## NCU04592 3-oxoacyl-(Acyl-carrier-protein) reductase in Neurospora crassa [Q1K625]

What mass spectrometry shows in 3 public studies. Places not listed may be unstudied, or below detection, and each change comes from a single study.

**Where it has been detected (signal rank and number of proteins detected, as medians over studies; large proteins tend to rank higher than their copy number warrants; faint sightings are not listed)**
- conidia — no. 560 of 3600 (1 study)
- mycelium — no. 820 of 3600 (1 study)
- cultured cells — no. 1200 of 3200 (2 studies, 950 to 1400)